**Homo sapiens MTCL3 – Microtubule cross-linking factor 3**

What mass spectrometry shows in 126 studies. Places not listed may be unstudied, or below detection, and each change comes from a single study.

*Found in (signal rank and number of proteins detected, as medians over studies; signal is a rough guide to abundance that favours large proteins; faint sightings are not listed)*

  iPSC-derived neural cells; #220 of 8300 (1 study)
  prefrontal cortex; #360 of 8500 (1 study)
  iPSC-derived neuronal cells; #460 of 7600 (1 study)
  perirhinal cortex; #390 of 4900 (1 study)
  CA1 region of hippocampus; #450 of 5300 (1 study)
  entorhinal cortex; #480 of 4800 (1 study)
  hippocampal graft (Homo sapiens with Mus musculus); #810 of 7600 (1 study)
  cortical organoids; #710 of 4900 (4 studies, 360 to 2000)
  hippocampus; #670 of 4200 (3 studies, 450 to 940)
  NB1 cells; #970 of 8300 (2 studies, 230 to 1700)
  midbrain organoids; #700 of 4400 (2 studies, 410 to 1000)
  neurons; #820 of 5800 (1 study)
  pluripotent stem cell-derived neurons; #700 of 4100 (1 study)
  double-positive cells; #890 of 5800 (1 study)
  iPSC-derived cortical neurons; #880 of 5500 (2 studies, 280 to 1500)
  induced neurons; #1000 of 5900 (5 studies, 510 to 1600)
  iPSC-derived dopaminergic neurons; #1300 of 8800 (1 study)
  cerebral cortex; #960 of 4600 (6 studies, 450 to 1900)
  medulloblastoma tumor; #1300 of 8300 (1 study)
  substantia nigra; #1000 of 5000 (2 studies, 490 to 1600)
  striatum; #440 of 840 (1 study)
  subplate; #440 of 830 (1 study)
  Purkinje cells; #900 of 3400 (1 study)
  medulloblastoma; #1400 of 7700 (2 studies, 1300 to 1500)
  iPSC-derived neurons; #1400 of 6900 (5 studies, 1100 to 4600)
  temporal cortex; #1200 of 4800 (2 studies, 1100 to 1300)
  MAST109 cells; #1600 of 8700 (1 study)
  premotor cortex; #1100 of 3700 (1 study)
  dorsal subventricular zone; #480 of 770 (1 study)
  dorsolateral prefrontal cortex; #930 of 2800 (1 study)
  cerebellar white matter; #520 of 890 (1 study)
  spinal cord; #510 of 820 (1 study)
  cortical plate; #910 of 2600 (1 study)
  cerebellum; #1100 of 3700 (5 studies, 670 to 1400)
  frontal lobe; #990 of 3000 (1 study)
  Mast97 cells; #1800 of 8700 (1 study)
  telencephalic organoids; #1500 of 5900 (1 study)
  SK-N-BE(2) cells (Homo sapiens with Human alphaherpesvirus 3); #1500 of 5600 (1 study)
  iPSC-derived midbrain dopaminergic neurons; #1700 of 6800 (2 studies, 1100 to 2400)
  brain; #1400 of 4500 (4 studies, 1200 to 2100)
  cerebellar cortex; #740 of 1100 (2 studies, 460 to 1000)
  KCNR cells; #2100 of 8700 (1 study)
  cerebral organoids; #1700 of 5700 (6 studies, 630 to 3400)
  occipital cortex; #1500 of 3800 (1 study)
  temporal lobe; #1500 of 3800 (1 study)
  SH-SY5Y cells; #2100 of 7500 (11 studies, middle half 1900 to 3500)
  cortical neurons; #1100 of 2200 (1 study)
  parietal cortex; #1500 of 3700 (1 study)
  motor cortex; #1400 of 3000 (1 study)
  frontal cortex; #1500 of 3700 (5 studies, 810 to 1900)
  sensorimotor cortex; #1400 of 3200 (1 study)
  dentate gyrus; #1800 of 4900 (1 study)
  middle temporal gyrus; #1500 of 3200 (1 study)
  neuroblastoma cells; #1600 of 3800 (1 study)
  pheochromocytoma cells; #1600 of 3600 (1 study)
  COR-L24 cells; #2500 of 8500 (1 study)
  neural progenitor cells; #1700 of 4000 (2 studies, 1300 to 2100)
  NBL-S cells; #1700 of 3900 (1 study)
  TT cells; #2400 of 8100 (1 study)
  glioblastoma tumor; #1500 of 3100 (1 study)
  SK-N-BE(2) cells; #2200 of 6600 (2 studies, 1300 to 3200)
  LGG275 astrocytoma cells; #2100 of 5300 (1 study)
  white matter; #1400 of 2600 (3 studies, 660 to 1900)
  brainstem; #1800 of 4000 (1 study)
  diffuse intrinsic pontine glioma cells; #1500 of 2600 (1 study)
  olfactory bulb; #1700 of 3000 (2 studies, 1600 to 1900)
  brain organoids (Homo sapiens with Oropouche virus); #2300 of 5200 (1 study)
  differentiated neural progenitor cells; #2600 of 5900 (1 study)
  IMR-32 cells; #1900 of 3200 (1 study)
  WaGa cells (Homo sapiens with Merkel cell polyomavirus); #2300 of 4200 (1 study)
  Merkel cell carcinoma xenograft tumor (Homo sapiens with Mus musculus); #3700 of 11000 (1 study)
  PeTa cells; #2400 of 3700 (1 study)
  patient-derived glioblastoma cells; #2600 of 4100 (1 study)
  MKL-1 cells (Homo sapiens with Merkel cell polyomavirus); #2600 of 3900 (1 study)
  pancreatic neuroendocrine neoplasm; #4000 of 7000 (1 study)
  A673 cells; #4000 of 6300 (1 study)
  BE(2)-C cells; #4700 of 7400 (1 study)
  neural stem cells; #5000 of 8400 (2 studies, 3200 to 6800)
  proximal tubular epithelial cells; #4400 of 6400 (1 study)
  renal proximal tubular epithelial cells (Homo sapiens with BK polyomavirus); #4800 of 7500 (1 study)
  renal proximal tubular epithelial cells; #4800 of 7500 (1 study)
  SEM cells; #5400 of 8100 (1 study)
  D283 Med cells; #6100 of 9600 (1 study)
  NCI-H660 cells; #6300 of 9500 (1 study)

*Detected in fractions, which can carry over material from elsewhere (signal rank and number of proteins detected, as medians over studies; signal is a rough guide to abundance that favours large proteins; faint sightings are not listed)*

  fetal cortex cerebroids, insoluble extracellular matrix fraction; #160 of 2500 (1 study)
  HEK293T cells, REEP5-positive ER membrane vesicles; #310 of 3700 (1 study)
  cerebral cortex, synaptoneurosomes; #380 of 5400 (1 study)
  angular gyrus, sarkosyl-insoluble fraction; #770 of 7500 (1 study)
  fetal cortex cerebroids, soluble ECM fraction; #530 of 2800 (1 study)
  fetal cortex cerebroids, cellular CHAPS-soluble fraction; #590 of 2700 (1 study)
  iPSC-derived cortical neurons, insoluble fraction; #780 of 3200 (1 study)
  brain, sarkosyl-insoluble fraction; #740 of 2500 (1 study)
  iPSC-derived motor neurons, synaptosomes; #990 of 3300 (1 study)
  neuroblastoma xenograft, plasma membrane; #1200 of 4300 (1 study)
  HBEC34-KT cells, culture medium; #1500 of 5000 (1 study)

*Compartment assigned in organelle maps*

  cytosol (UniProt gives membrane); HEK293 cells
  endoplasmic reticulum; iNeurons

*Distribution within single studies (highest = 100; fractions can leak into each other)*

  COR-L24 cells 100, TT cells 97, SU.86.86 cells 5, KYSE-270 cells 2
  subplate 100, cerebellar cortex 96, cerebral cortex 92, dorsal subventricular zone 91, down to medial ganglionic eminence 42
  NBL-S cells 100, SH-SY5Y cells 47
  fractions of HEK293T cells: REEP5-positive ER membrane vesicles 100, microsomes 9, whole 5

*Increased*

  day 25 vs day 0 of differentiation [human cerebral organoids derived from stem cells]: 1.5× (n=4)
  day 43 vs day 0 of differentiation [human cerebral organoids derived from stem cells]: 2.2× (n=4)
  day 70 vs day 0 of differentiation [human cerebral organoids derived from stem cells]: 3.2× (n=4)
  day 120 vs day 0 of differentiation [human cerebral organoids derived from stem cells]: 3.2× (n=4)
  cortical organoids (IDMA medium) vs undifferentiated iPSCs [10-week cortical organoids differentiated from human induced pluripotent stem cells vs human induced pluripotent stem cells (UCLiOO017-A-1 line)]: 340× (n=3)
  cortical organoids (BrainPhys medium) vs undifferentiated iPSCs [10-week cortical organoids differentiated from human induced pluripotent stem cells vs human induced pluripotent stem cells (UCLiOO017-A-1 line)]: 200× (n=3)
  14 days of differentiation (PBS) vs undifferentiated [human neural stem cells differentiated in culture for 14 days vs human neural stem cells in culture]: 2.9× (n=3)
  embryoid body differentiation vs undifferentiated stem cells [embryoid bodies differentiated from human HS980 embryonic stem cells vs human HS980 embryonic stem cells]: 1.7× (n=3)
  5 µM FRB44 vs untreated [patient-derived GNS166 glioma stem cells cultured as adherent neural stem cell cultures]: 2.2× (n=4)
  5 µM FRB56 vs untreated [patient-derived GNS166 glioma stem cells cultured as adherent neural stem cell cultures]: 2.1× (n=4)
  gefitinib-resistant HCC827/GR vs parental HCC827 [human HCC827 lung adenocarcinoma cells]: quantified only in GR resistant (n=3)
  doxycycline-induced SPG7 E409Q vs uninduced (DMSO) [human HEK cells with inducible His-tagged SPG7]: 1.8× (n=5)
  Torin2 (24 h) vs DMSO [human HMC3 microglial cells]: 2.4× (n=3)
  Ngn2-induced neurons (18 days) vs hiPSCs [human hiPSC-derived Ngn2-induced neurons vs human hiPSCs]: 64× (n=2)
  day 4 vs day 0 of neuronal differentiation [H9 human embryonic stem cells differentiating into induced neurons by NGN2 induction]: 2× (n=2)
  day 6 vs day 0 of neuronal differentiation [H9 human embryonic stem cells differentiating into induced neurons by NGN2 induction]: 4.8× (n=2)
  day 8 vs day 0 of neuronal differentiation [H9 human embryonic stem cells differentiating into induced neurons by NGN2 induction]: 8.9× (n=2)
  day 10 vs day 0 of neuronal differentiation [H9 human embryonic stem cells differentiating into induced neurons by NGN2 induction]: 12× (n=2)
  day 12 vs day 0 of neuronal differentiation [H9 human embryonic stem cells differentiating into induced neurons by NGN2 induction]: 14× (n=2)
  9 days of differentiation vs undifferentiated iPSCs [human iPSC-derived NGN2-induced glial-free excitatory neurons (igNeurons) differentiated from iPSCs]: 240× (n=3)
  day 40 neurons vs undifferentiated iPSCs [human iPSC-derived NGN2-induced glial-free excitatory neurons (igNeurons) differentiated from iPSCs]: 420× (n=3)
  day 7 of neuronal induction vs undifferentiated iPSCs [human iPSC-derived cells carrying doxycycline-inducible NGN2, cultured feeder-free]: quantified only in Day 7 neurons (n=3)
  day 14 of neuronal induction vs undifferentiated iPSCs [human iPSC-derived cells carrying doxycycline-inducible NGN2, cultured feeder-free]: quantified only in Day 14 neurons (n=3)
  day 3 of neuronal differentiation vs undifferentiated iPSCs [human KOLF2.1J iPSCs differentiated into neurons in culture]: 10× (n=5)
  day 7 of neuronal differentiation vs undifferentiated iPSCs [human KOLF2.1J iPSCs differentiated into neurons in culture]: 46× (n=5)
  day 10 of neuronal differentiation vs undifferentiated iPSCs [human KOLF2.1J iPSCs differentiated into neurons in culture]: 58× (n=5)
  day 14 of neuronal differentiation vs undifferentiated iPSCs [human KOLF2.1J iPSCs differentiated into neurons in culture]: 64× (n=5); this study has 2 more such comparisons
  day 5 vs day 0 of doxycycline-induced NGN3 differentiation [human NGN3-inducible iPSC-derived neurons (NGN3m line) differentiated in culture]: quantified only in Day 5 (n=3)
  day 5 vs day 3 of doxycycline-induced NGN3 differentiation [human NGN3-inducible iPSC-derived neurons (NGN3m line) differentiated in culture]: 9.9× (n=3)
  day 15 of differentiation vs day 0, wild type [human LUHMES cells differentiated towards neurons in culture]: 21× (n=3)
  neural progenitor cells vs pluripotent stem cells [neural progenitor cells differentiated from human induced pluripotent stem cells vs human induced pluripotent stem cells]: 3.3× (n=6)
  day 3 vs day 0 of neuronal induction, 2D culture [human ReNcell neural stem cells differentiated into neurons]: 1.5× (n=2)
  day 8 vs day 0 of neuronal induction, 2D culture [human ReNcell neural stem cells differentiated into neurons]: 1.9× (n=2)
  day 18 vs day 0 of neuronal induction, 2D culture [human ReNcell neural stem cells differentiated into neurons]: 1.9× (n=2)
  CTCF degradation by IAA (24 h) vs untreated [human SEM B-cell acute lymphoblastic leukemia cells carrying an auxin-inducible degron on CTCF]: 1.3× (n=3)
  differentiated vs undifferentiated, wild type [human SH-SY5Y neuroblastoma cells]: 4.1× (n=3)
  retinoic acid in 10% FBS for 6 days vs undifferentiated [human SH-SY5Y neuroblastoma cells]: 1.7× (n=3)
  retinoic acid then retinoic acid plus TPA in 10% FBS for 6 days vs undifferentiated [human SH-SY5Y neuroblastoma cells]: 1.9× (n=3)
  retinoic acid in 3% FBS for 6 days vs undifferentiated [human SH-SY5Y neuroblastoma cells]: 1.9× (n=3)
  8 days vs 0 min of differentiation [human pluripotent stem cells differentiating into cerebral organoids]: 2.6× (n=4)

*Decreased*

  MG132 vs DMSO in cysteine-free medium [human HEK293T cells]: 1.6× (n=4)

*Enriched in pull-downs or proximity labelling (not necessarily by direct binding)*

  Strep-tagged ubiquitin pull-down vs empty beads [Strep-Tactin pull-downs from human HEK293T whole cell extract]: quantified only in Ub wild type (n=3)

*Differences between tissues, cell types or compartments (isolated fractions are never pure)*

  density fraction 4 (endo-lysosomal-enriched EVs) vs fraction 1 (plasma membrane-enriched EVs) [extracellular vesicles isolated by density gradient from postmortem brain tissue of individuals with Alzheimer's disease]: 3× higher (n=8)
  density fraction 7 (mitochondria-enriched EVs) vs fraction 4 (endo-lysosomal-enriched EVs) [extracellular vesicles isolated by density gradient from postmortem brain tissue of individuals with Alzheimer's disease]: 1.6× lower (n=8)
  isolated cerebral vessels vs bulk cortical tissue [cortical brain tissue of healthy adult humans]: 5.8× lower (n=4)
  cortical plate vs ventricular zone [microdissected layers of human developing neocortex]: 3.9× higher (n=4, technical repeats)
  microsomes vs cell lysate [human HEK293T cells expressing cleavable epitope-tagged REEP5]: 1.7× higher (n=3)
  neurites vs somata, wild-type ZNF804A [Homo sapiens iPSC-derived cortical neurons]: 1.7× higher (n=5)
  hSYN1::dTomato+ neurons vs SOX2::EGFP+ progenitors at day 40 [Homo sapiens]: 2.6× higher (n=3)
  hSYN1::dTomato+ neurons vs SOX2::EGFP+ progenitors at day 60 [Homo sapiens]: 1.9× higher (n=3)
  hSYN1::dTomato+ neurons vs SOX2::EGFP+ progenitors at day 90 [Homo sapiens]: 1.8× higher (n=3)
  hSYN1::dTomato+ neurons vs SOX2::EGFP+ progenitors at day 120 [Homo sapiens]: 1.7× higher (n=3)